## Proteins in colon contents of male Kunming mice gavaged with hen lysozyme

Adult male Kunming mice were fasted and then given hen egg-white lysozyme by oral gavage, either as native monomer or as heat-induced amyloid fibrils. Colon contents were collected four hours later. Amyloid fibrils are ordered, β-sheet-rich protein aggregates that are being considered as food ingredients. Only mouse proteins are listed here, so the fed hen protein itself is not part of this list.

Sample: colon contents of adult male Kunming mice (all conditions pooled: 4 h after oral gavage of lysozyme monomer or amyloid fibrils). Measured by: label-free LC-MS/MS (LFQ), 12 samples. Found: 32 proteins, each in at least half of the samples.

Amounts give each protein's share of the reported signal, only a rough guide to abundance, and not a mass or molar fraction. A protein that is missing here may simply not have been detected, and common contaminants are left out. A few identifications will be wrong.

| gene | protein name | share (%) | seen in |
| --- | --- | --- | --- |
| Actg1/Actb | Actin, cytoplasmic 2 | 42 | 12/12 |
| Hba | Hemoglobin subunit alpha | 14 | 12/12 |
| Agr2 | Anterior gradient protein 2 homolog | 7.3 | 12/12 |
| Hbb-bs | Hemoglobin, beta adult s chain | 5.6 | 12/12 |
| Krt19 | Keratin, type I cytoskeletal 19 | 5.1 | 12/12 |
| Krt8 | Keratin, type II cytoskeletal 8 | 4.3 | 12/12 |
| Ca1 | Carbonic anhydrase 1 | 3.9 | 12/12 |
| Tufm | Elongation factor Tu, mitochondrial | 3.6 | 12/12 |
| Gapdh | Glyceraldehyde-3-phosphate dehydrogenase | 3.2 | 12/12 |
| Eef1a1 | Elongation factor 1-alpha 1 | 2.7 | 12/12 |
| Hnrnpa2b1 | Heterogeneous nuclear ribonucleoproteins A2/B1 | 1.3 | 12/12 |
| Muc2 | Mucin-2 | 1.1 | 12/12 |
| Atp5f1b | ATP synthase F(1) complex catalytic subunit beta, mitochondrial | 0.65 | 10/12 |
| Adh1 | Alcohol dehydrogenase 1 | 0.58 | 9/12 |
| Hint1 | Adenosine 5'-monophosphoramidase HINT1 | 0.5 | 12/12 |
| Arf1/Arf3/Arf2 | ADP-ribosylation factor 1 | 0.47 | 12/12 |
| H2ax | Histone H2AX | 0.41 | 11/12 |
| Prdx6 | Peroxiredoxin-6 | 0.36 | 12/12 |
| Rps8 | Small ribosomal subunit protein eS8 | 0.28 | 12/12 |
| Cox7a2 | Cytochrome c oxidase subunit 7A2, mitochondrial | 0.26 | 12/12 |
| Fkbp1a | Peptidyl-prolyl cis-trans isomerase FKBP1A | 0.22 | 7/12 |
| Nans | N-acetylneuraminate-9-phosphate synthase | 0.2 | 11/12 |
| Hsp90aa1 | Heat shock protein HSP 90-alpha | 0.18 | 8/12 |
| Ptma | Prothymosin alpha | 0.17 | 6/12 |
| Cmpk1 | UMP-CMP kinase | 0.12 | 8/12 |
| Wdr1 | WD repeat-containing protein 1 | 0.11 | 10/12 |
| Anp32b | Acidic leucine-rich nuclear phosphoprotein 32 family member B | 0.11 | 12/12 |
| Hbb-b2 | Hemoglobin subunit beta-2 | 0.088 | 6/12 |
| Eef1d | Elongation factor 1-delta | 0.073 | 6/12 |
| Rplp1 | Large ribosomal subunit protein P1 | 0.05 | 6/12 |
| Hspe1 | 10 kDa heat shock protein, mitochondrial | 0.034 | 6/12 |
| Ndufs6 | NADH dehydrogenase [ubiquinone] iron-sulfur protein 6, mitochondrial | 0.028 | 6/12 |

Cytoplasmic actin leads the list, followed by hemoglobin chains, which indicates some blood in the contents. Epithelial markers such as keratins 8 and 19, Agr2, carbonic anhydrase 1 and mucin-2 point to shed colonic cells and mucus.